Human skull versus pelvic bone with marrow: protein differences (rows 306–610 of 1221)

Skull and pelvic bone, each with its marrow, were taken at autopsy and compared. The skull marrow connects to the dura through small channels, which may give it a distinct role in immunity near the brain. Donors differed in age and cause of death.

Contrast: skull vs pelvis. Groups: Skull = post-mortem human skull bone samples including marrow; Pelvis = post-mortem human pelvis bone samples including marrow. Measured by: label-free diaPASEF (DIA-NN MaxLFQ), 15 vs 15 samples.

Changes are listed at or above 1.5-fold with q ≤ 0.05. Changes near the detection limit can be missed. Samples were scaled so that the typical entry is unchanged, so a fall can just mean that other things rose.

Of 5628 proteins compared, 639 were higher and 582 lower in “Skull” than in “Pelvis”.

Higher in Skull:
Gene name,Protein name,Fold,Consistent replicates
MYO6,Unconventional myosin-VI,2.5×,13/14
TPM4,Tropomyosin alpha-4 chain,2.5×,15/15
ATP5F1D,"ATP synthase F(1) complex subunit delta, mitochondrial",2.5×,14/15
KCTD12,BTB/POZ domain-containing protein KCTD12,2.5×,15/15
TTC3,E3 ubiquitin-protein ligase TTC3,2.5×,12/14
CPN2,Carboxypeptidase N subunit 2,2.4×,15/15
GOLM1,Golgi membrane protein 1,2.4×,15/15
FETUB,Fetuin-B,2.4×,10/10
COL14A1,Collagen alpha-1(XIV) chain,2.4×,15/15
EMILIN1,EMILIN-1,2.4×,15/15
UCHL1,Ubiquitin carboxyl-terminal hydrolase isozyme L1,2.4×,13/13
CLTB,Clathrin light chain B,2.4×,15/15
S100A16,Protein S100-A16,2.4×,14/14
GNG12,Guanine nucleotide-binding protein G(I)/G(S)/G(O) subunit gamma-12,2.4×,15/15
PALM,Paralemmin-1,2.4×,12/13
BMP8B/BMP8A,Bone morphogenetic protein 8B,2.4×,11/11
AFM,Afamin,2.4×,15/15
EPPK1/PLEC,Epiplakin,2.4×,13/15
XIRP1,Xin actin-binding repeat-containing protein 1,2.4×,12/15
GALM,Galactose mutarotase,2.4×,10/11
RAP2A/RAP2B/RAP2C,Ras-related protein Rap-2a,2.4×,15/15
PCOLCE,Procollagen C-endopeptidase enhancer 1,2.4×,13/15
TNC,Tenascin,2.4×,15/15
TPD52,Tumor protein D52,2.4×,14/15
ANG,Angiogenin,2.4×,12/13
UBE2N,Ubiquitin-conjugating enzyme E2 N,2.4×,14/15
RBM26,RNA-binding protein 26,2.4×,7/7
BRD10,Uncharacterized bromodomain-containing protein 10,2.4×,14/15
PGLS,6-phosphogluconolactonase,2.4×,15/15
RALB,Ras-related protein Ral-B,2.4×,15/15
GLRX,Glutaredoxin-1,2.4×,15/15
SEPTIN11,Septin-11,2.4×,15/15
NEDD8,Ubiquitin-like protein NEDD8,2.3×,13/15
CFAP99,Cilia- and flagella-associated protein 99,2.3×,15/15
PLA2G2A,"Phospholipase A2, membrane associated",2.3×,9/10
MRPS21,Small ribosomal subunit protein bS21m,2.3×,8/8
TCP11L1,T-complex protein 11-like protein 1,2.3×,13/13
CD48,CD48 antigen,2.3×,11/11
AGT,Angiotensinogen,2.3×,14/15
SPATA20,Spermatogenesis-associated protein 20,2.3×,10/10
MRC2,C-type mannose receptor 2,2.3×,15/15
JUP,Junction plakoglobin,2.3×,7/9
NOC3L,Nucleolar complex protein 3 homolog,2.3×,15/15
KLKB1,Plasma kallikrein,2.3×,15/15
NDUFA2,NADH dehydrogenase [ubiquinone] 1 alpha subcomplex subunit 2,2.3×,15/15
BASP1,Brain acid soluble protein 1,2.3×,15/15
TMEM109,Voltage-gated monoatomic cation channel TMEM109,2.3×,15/15
NUCKS1,Nuclear ubiquitous casein and cyclin-dependent kinase substrate 1,2.3×,14/15
F9,Coagulation factor IX,2.3×,13/15
SELENOP,Selenoprotein P,2.3×,15/15
PFN2,Profilin-2,2.3×,13/14
IGHV3-7,Immunoglobulin heavy variable 3-7,2.3×,13/15
CLYBL,"Citramalyl-CoA lyase, mitochondrial",2.3×,10/10
DPH1,2-(3-amino-3-carboxypropyl)histidine synthase subunit 1,2.3×,11/12
NOA1,Nitric oxide-associated protein 1,2.3×,15/15
PLEC,Plectin,2.3×,15/15
TMX2,Thioredoxin-related transmembrane protein 2,2.2×,8/8
VIM,Vimentin,2.2×,15/15
VWF,von Willebrand factor,2.2×,14/15
GNG2,Guanine nucleotide-binding protein G(I)/G(S)/G(O) subunit gamma-2,2.2×,15/15
ZC3H7A,Zinc finger CCCH domain-containing protein 7A,2.2×,8/8
PURA,Transcriptional activator protein Pur-alpha,2.2×,15/15
MYOM2,Myomesin-2,2.2×,7/7
NOL3,Nucleolar protein 3,2.2×,10/12
ITIH2,Inter-alpha-trypsin inhibitor heavy chain H2,2.2×,14/15
SURF6,Surfeit locus protein 6,2.2×,15/15
PLIN1,Perilipin-1,2.2×,12/15
SARM1,NAD(+) hydrolase SARM1,2.2×,10/11
FTSJ1,tRNA (cytidine(32)/guanosine(34)-2'-O)-methyltransferase,2.2×,14/15
F11R,Junctional adhesion molecule A,2.2×,15/15
KGD4,Alpha-ketoglutarate dehydrogenase component 4,2.2×,13/14
TCP11L2,T-complex protein 11-like protein 2,2.2×,12/15
ZFYVE19,Abscission/NoCut checkpoint regulator,2.2×,8/9
CAMKK2,Calcium/calmodulin-dependent protein kinase kinase 2,2.2×,14/14
AMBP,Protein AMBP,2.2×,15/15
SERPIND1,Heparin cofactor 2,2.2×,15/15
CACNB1,Voltage-dependent L-type calcium channel subunit beta-1,2.2×,11/11
ATP5ME,"ATP synthase F(0) complex subunit e, mitochondrial",2.2×,15/15
UFC1,Ubiquitin-fold modifier-conjugating enzyme 1,2.2×,14/15
AOC2/AOC3,Amine oxidase [copper-containing] 2,2.2×,15/15
SERPINA3,Alpha-1-antichymotrypsin,2.2×,15/15
ANXA2,Annexin A2,2.2×,15/15
CWC27,Spliceosome-associated protein CWC27 homolog,2.2×,8/8
MRPS12,Small ribosomal subunit protein uS12m,2.2×,9/9
DES,Desmin,2.2×,14/15
ARL6IP4,ADP-ribosylation factor-like protein 6-interacting protein 4,2.2×,8/8
C1QB,Complement C1q subcomponent subunit B,2.1×,13/15
MKLN1,Muskelin,2.1×,14/15
HARS2,"Histidine--tRNA ligase, mitochondrial",2.1×,15/15
IL1RAP,Interleukin-1 receptor accessory protein,2.1×,14/14
PPP2CA,Serine/threonine-protein phosphatase 2A catalytic subunit alpha isoform,2.1×,13/13
BCAM,Basal cell adhesion molecule,2.1×,15/15
SERPINC1,Antithrombin-III,2.1×,13/15
PLTP,Phospholipid transfer protein,2.1×,15/15
CDC42BPB,Serine/threonine-protein kinase MRCK beta,2.1×,14/14
NDUFB6,NADH dehydrogenase [ubiquinone] 1 beta subcomplex subunit 6,2.1×,14/15
NAXE,NAD(P)H-hydrate epimerase,2.1×,15/15
JCHAIN,Immunoglobulin J chain,2.1×,14/15
IGHA1,Immunoglobulin heavy constant alpha 1,2.1×,13/15
CPN1,Carboxypeptidase N catalytic chain,2.1×,15/15
PTTG1IP,Pituitary tumor-transforming gene 1 protein-interacting protein,2.1×,9/11
RTF1,RNA polymerase-associated protein RTF1 homolog,2.1×,10/10
NDUFV2,"NADH dehydrogenase [ubiquinone] flavoprotein 2, mitochondrial",2.1×,14/15
MAX,Protein max,2.1×,9/9
CFI,Complement factor I,2.1×,13/15
FDFT1,Squalene synthase,2.1×,8/9
SPAG7,Sperm-associated antigen 7,2.1×,8/8
C9orf40,Uncharacterized protein C9orf40,2.1×,12/14
EMD,Emerin,2.1×,15/15
CHCHD3,MICOS complex subunit MIC19,2.1×,14/15
SIL1,Nucleotide exchange factor SIL1,2×,8/8
AZGP1,Zinc-alpha-2-glycoprotein,2×,15/15
ANXA5,Annexin A5,2×,15/15
SSR1,Translocon-associated protein subunit alpha,2×,14/15
COL6A3,Collagen alpha-3(VI) chain,2×,14/15
THBS1,Thrombospondin-1,2×,15/15
ISYNA1,Inositol-3-phosphate synthase 1,2×,15/15
TAX1BP1,Tax1-binding protein 1,2×,15/15
GLOD4,Glyoxalase domain-containing protein 4,2×,15/15
TINAGL1,Tubulointerstitial nephritis antigen-like,2×,14/15
ARL6IP5,PRA1 family protein 3,2×,15/15
FBLL1,RNA 2'-O-methyltransferase FBLL1,2×,15/15
MEAF6,Chromatin modification-related protein MEAF6,2×,9/9
ARMC6,Armadillo repeat-containing protein 6,2×,7/7
ECM1,Extracellular matrix protein 1,2×,15/15
SEC61B,Protein transport protein Sec61 subunit beta,2×,14/15
FCAR,Immunoglobulin alpha Fc receptor,2×,11/12
ENPP2,Autotaxin,2×,9/10
HRG,Histidine-rich glycoprotein,2×,15/15
C4BPA,C4b-binding protein alpha chain,2×,12/15
IRGQ,Immunity-related GTPase family Q protein,2×,12/14
KANK2,KN motif and ankyrin repeat domain-containing protein 2,2×,15/15
PRDX2,Peroxiredoxin-2,2×,14/15
BAIAP3,BAI1-associated protein 3,2×,12/14
PIK3C2A,Phosphatidylinositol 4-phosphate 3-kinase C2 domain-containing subunit alpha,2×,7/8
DYNLRB1,Dynein light chain roadblock-type 1,2×,15/15
MECP2,Methyl-CpG-binding protein 2,2×,15/15
SELENOH,Selenoprotein H,2×,14/14
CYTH4,Cytohesin-4,2×,12/12
GC,Vitamin D-binding protein,2×,11/15
CHMP5,Charged multivesicular body protein 5,2×,7/9
TFG,Protein TFG,2×,15/15
WIPF1,WAS/WASL-interacting protein family member 1,2×,9/9
TUBAL3/TUBA4A/TUBA8,Tubulin alpha chain-like 3,2×,15/15
IGHG2,Immunoglobulin heavy constant gamma 2,2×,13/15
PDHA1,"Pyruvate dehydrogenase E1 component subunit alpha, somatic form, mitochondrial",1.9×,15/15
PPP3R1,Calcineurin subunit B type 1,1.9×,15/15
MRPL1,Large ribosomal subunit protein uL1m,1.9×,12/14
TOMM5,Mitochondrial import receptor subunit TOM5 homolog,1.9×,12/13
C1QA,Complement C1q subcomponent subunit A,1.9×,13/15
TUBA4A,Tubulin alpha-4A chain,1.9×,15/15
CDCA2,Cell division cycle-associated protein 2,1.9×,11/12

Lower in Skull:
Gene,Description,Fold,Consistent replicates
H2BC1,Histone H2B type 1-A,2.1×,14/14
TRIM5,Tripartite motif-containing protein 5,2.1×,9/9
INTS14,Integrator complex subunit 14,2.1×,7/7
MEPE,Matrix extracellular phosphoglycoprotein,2.1×,14/15
AP2S1,AP-2 complex subunit sigma,2.1×,15/15
RPS13,Small ribosomal subunit protein uS15,2.1×,15/15
DTNBP1,Dysbindin,2.1×,12/12
ELOC,Elongin-C,2.1×,15/15
EXOSC4,Exosome complex component RRP41,2.1×,12/12
AKT1,RAC-alpha serine/threonine-protein kinase,2.1×,10/12
AP4B1,AP-4 complex subunit beta-1,2.1×,3/3
TBCE,Tubulin-specific chaperone E,2.1×,12/12
SPN,Leukosialin,2×,10/13
ASF1A,Histone chaperone ASF1A,2×,10/10
CTSC,Dipeptidyl peptidase 1,2×,15/15
SMU1,WD40 repeat-containing protein SMU1,2×,15/15
GTF2H1,General transcription factor IIH subunit 1,2×,8/8
RPS24,Small ribosomal subunit protein eS24,2×,15/15
SPI1,Transcription factor PU.1,2×,11/12
UQCR10,Cytochrome b-c1 complex subunit 9,2×,12/12
B4GALT5,"Beta-1,4-galactosyltransferase 5",2×,15/15
JAKMIP2,Janus kinase and microtubule-interacting protein 2,2×,10/11
UQCRQ,Cytochrome b-c1 complex subunit 8,2×,14/15
EIF4E,Eukaryotic translation initiation factor 4E,2×,15/15
SLC44A1,Choline transporter-like protein 1,2×,15/15
H2BC17/H2BC20P/H2BC19P/…,Histone H2B type 1-O,2×,15/15
GPI,Glucose-6-phosphate isomerase,2×,15/15
DCPS,m7GpppX diphosphatase,2×,15/15
IGFBP7,Insulin-like growth factor-binding protein 7,2×,13/14
MZB1,Marginal zone B- and B1-cell-specific protein,2×,14/15
SIRT5,"NAD-dependent protein deacylase sirtuin-5, mitochondrial",2×,13/13
PWWP2A,PWWP domain-containing protein 2A,2×,3/3
LRRC41,Leucine-rich repeat-containing protein 41,2×,4/4
QPCT,Glutaminyl-peptide cyclotransferase,2×,12/12
UBL3,Ubiquitin-like protein 3,2×,2/2
PTGES3,Prostaglandin E synthase 3,2×,15/15
PSMD7,26S proteasome non-ATPase regulatory subunit 7,2×,15/15
DBR1,Lariat debranching enzyme,2×,11/11
TRIM69,E3 ubiquitin-protein ligase TRIM69,2×,12/14
SSU72,RNA polymerase II subunit A C-terminal domain phosphatase SSU72,2×,11/11
TRANK1,TPR and ankyrin repeat-containing protein 1,2×,7/8
STAT6,Signal transducer and activator of transcription 6,2×,15/15
SPPL2A,Signal peptide peptidase-like 2A,2×,11/11
NAT1,Arylamine N-acetyltransferase 1,2×,11/11
HMGB3,High mobility group protein B3,2×,11/11
NHSL2,NHS-like protein 2,2×,8/8
ARPC3,Actin-related protein 2/3 complex subunit 3,2×,15/15
NSD2,Histone-lysine N-methyltransferase NSD2,2×,6/6
PUM2,Pumilio homolog 2,2×,5/5
PPP2R5C/PPP2R5D,Serine/threonine-protein phosphatase 2A 56 kDa regulatory subunit gamma isoform,2×,9/9
PADI4,Protein-arginine deiminase type-4,2×,13/14
EEFSEC,Selenocysteine-specific elongation factor,2×,14/14
OTUD5,OTU domain-containing protein 5,2×,5/5
PI4K2B,Phosphatidylinositol 4-kinase type 2-beta,2×,5/5
H2AC21,Histone H2A type 2-B,2×,14/15
MT-ND4,NADH-ubiquinone oxidoreductase chain 4,2×,13/14
INPP5K,Inositol polyphosphate 5-phosphatase K,2×,12/13
TRPC5,Short transient receptor potential channel 5,1.9×,13/13
DDX59,Probable ATP-dependent RNA helicase DDX59,1.9×,5/5
MIF,Macrophage migration inhibitory factor,1.9×,15/15
INTS4,Integrator complex subunit 4,1.9×,4/4
RPL36A/RPL36AL,Large ribosomal subunit protein eL42,1.9×,12/15
NUP107,Nuclear pore complex protein Nup107,1.9×,11/11
GINS4,DNA replication complex GINS protein SLD5,1.9×,5/5
R3HDM1,R3H domain-containing protein 1,1.9×,13/13
CAB39,Calcium-binding protein 39,1.9×,15/15
MSH3,DNA mismatch repair protein Msh3,1.9×,6/6
DICER1,Endoribonuclease Dicer,1.9×,6/7
NBN,Nibrin,1.9×,14/14
CSNK1D,Casein kinase I isoform delta,1.9×,9/9
NUBP2,Cytosolic Fe-S cluster assembly factor NUBP2,1.9×,9/11
MEAK7,MTOR-associated protein MEAK7,1.9×,13/14
SEC61A1,Protein transport protein Sec61 subunit alpha isoform 1,1.9×,12/15
LGALS3,Galectin-3,1.9×,15/15
S100A12,Protein S100-A12,1.9×,12/15
IRAK3,Interleukin-1 receptor-associated kinase 3,1.9×,9/10
MACROH2A2,Core histone macro-H2A.2,1.9×,12/15
CTNNBL1,Beta-catenin-like protein 1,1.9×,14/15
SAMD9L,Sterile alpha motif domain-containing protein 9-like,1.9×,8/8
RBBP5,Retinoblastoma-binding protein 5,1.9×,13/14
DGKZ,Diacylglycerol kinase zeta,1.9×,11/11
HEATR5B,HEAT repeat-containing protein 5B,1.9×,7/7
PTPN9,Tyrosine-protein phosphatase non-receptor type 9,1.9×,7/7
DENND2D,DENN domain-containing protein 2D,1.9×,8/8
AP5B1,AP-5 complex subunit beta-1,1.9×,8/9
CELF1,CUGBP Elav-like family member 1,1.9×,12/12
USF1,Upstream stimulatory factor 1,1.9×,7/7
FMNL3,Formin-like protein 3,1.9×,8/8
VPS29,Vacuolar protein sorting-associated protein 29,1.9×,15/15
RTN4,Reticulon-4,1.9×,14/15
CLP1,Polyribonucleotide 5'-hydroxyl-kinase Clp1,1.9×,8/8
CHAMP1,Chromosome alignment-maintaining phosphoprotein 1,1.9×,12/12
VCPIP1,Deubiquitinating protein VCPIP1,1.9×,8/8
PPP6C,Serine/threonine-protein phosphatase 6 catalytic subunit,1.9×,14/15
LRRK2,Leucine-rich repeat serine/threonine-protein kinase 2,1.9×,12/14
CDA,Cytidine deaminase,1.9×,11/12
RNF114,E3 ubiquitin-protein ligase RNF114,1.9×,3/3
ADNP,Activity-dependent neuroprotector homeobox protein,1.9×,5/6
SCAF4,SR-related and CTD-associated factor 4,1.9×,14/15
COMMD8,COMM domain-containing protein 8,1.9×,14/14
ABHD16A,Phosphatidylserine lipase ABHD16A,1.9×,13/14
GGH,Gamma-glutamyl hydrolase,1.9×,15/15
TM9SF3,Transmembrane 9 superfamily member 3,1.9×,15/15
PTBP3,Polypyrimidine tract-binding protein 3,1.9×,13/13
NLRC4,NLR family CARD domain-containing protein 4,1.9×,12/13
RPL10A,Large ribosomal subunit protein uL1,1.9×,15/15
GTF2A2,Transcription initiation factor IIA subunit 2,1.9×,13/13
RENBP,N-acylglucosamine 2-epimerase,1.9×,13/13
NCOA7,Nuclear receptor coactivator 7,1.9×,3/3
PLEK,Pleckstrin,1.9×,15/15
PPP6R3,Serine/threonine-protein phosphatase 6 regulatory subunit 3,1.9×,15/15
HLA-H,"Putative HLA class I histocompatibility antigen, alpha chain H",1.9×,8/9
ABRACL,Costars family protein ABRACL,1.9×,15/15
HLTF,Helicase-like transcription factor,1.9×,6/6
MGLL,Monoglyceride lipase,1.9×,14/15
CTCF,Transcriptional repressor CTCF,1.9×,12/13
VRK3,Serine/threonine-protein kinase VRK3,1.8×,9/9
RCC2,Protein RCC2,1.8×,15/15
ACTR1A,Alpha-centractin,1.8×,15/15
METTL9,Protein-L-histidine N-pros-methyltransferase,1.8×,12/14
CCZ1B/CCZ1,Vacuolar fusion protein CCZ1 homolog B,1.8×,13/13
PRSS57,Serine protease 57,1.8×,11/12
MRPL46,Large ribosomal subunit protein mL46,1.8×,13/14
RPL5,Large ribosomal subunit protein uL18,1.8×,13/15
RPS6KA1,Ribosomal protein S6 kinase alpha-1,1.8×,10/10
RPS3A,Small ribosomal subunit protein eS1,1.8×,14/15
NUDT21,Cleavage and polyadenylation specificity factor subunit 5,1.8×,15/15
CUX1,Homeobox protein cut-like 1,1.8×,9/9
SUZ12,Polycomb protein SUZ12,1.8×,6/6
TBC1D25,TBC1 domain family member 25,1.8×,5/7
RPS27L,Ribosomal protein eS27-like,1.8×,13/15
PPP1R14B,Protein phosphatase 1 regulatory subunit 14B,1.8×,11/13
HNRNPAB,Heterogeneous nuclear ribonucleoprotein A/B,1.8×,14/15
HCCS,Holocytochrome c-type synthase,1.8×,10/10
DCAF13,DDB1- and CUL4-associated factor 13,1.8×,7/7
MLST8,Target of rapamycin complex subunit LST8,1.8×,3/3
SYNGR2,Synaptogyrin-2,1.8×,14/15
LEPR,Leptin receptor,1.8×,8/9
AKR1C2,Aldo-keto reductase family 1 member C2,1.8×,11/12
HAUS3,HAUS augmin-like complex subunit 3,1.8×,7/7
NMT1,Glycylpeptide N-tetradecanoyltransferase 1,1.8×,13/13
CHIT1,Chitotriosidase-1,1.8×,13/14
COG6,Conserved oligomeric Golgi complex subunit 6,1.8×,10/11
SGK3,Serine/threonine-protein kinase Sgk3,1.8×,5/6
KCMF1,E3 ubiquitin-protein ligase KCMF1,1.8×,14/15
VRK1,Serine/threonine-protein kinase VRK1,1.8×,13/13
GBE1,"1,4-alpha-glucan-branching enzyme",1.8×,15/15
TAOK1,Serine/threonine-protein kinase TAO1,1.8×,11/11
AGFG1,Arf-GAP domain and FG repeat-containing protein 1,1.8×,10/10
GNB1,Guanine nucleotide-binding protein G(I)/G(S)/G(T) subunit beta-1,1.8×,12/15
PPP4R1,Serine/threonine-protein phosphatase 4 regulatory subunit 1,1.8×,12/14
LUC7L/LUC7L2,Putative RNA-binding protein Luc7-like 1,1.8×,13/15
MRPL39,Large ribosomal subunit protein mL39,1.8×,12/13